Title: FGF1 (fibroblast growth factor 1 (acidic)), Equus caballus

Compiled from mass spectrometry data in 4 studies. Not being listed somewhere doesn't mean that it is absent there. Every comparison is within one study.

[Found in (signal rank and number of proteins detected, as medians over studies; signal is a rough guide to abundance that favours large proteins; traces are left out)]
- right ventricle	#680 of 4600 (1 study)
- right atrium	#790 of 3900 (2 studies, 730 to 840)
- left atrium	#820 of 3100 (3 studies, 370 to 1000)
- articular cartilage	#830 of 3000 (1 study)
- left ventricle	#920 of 3600 (2 studies, 820 to 1000)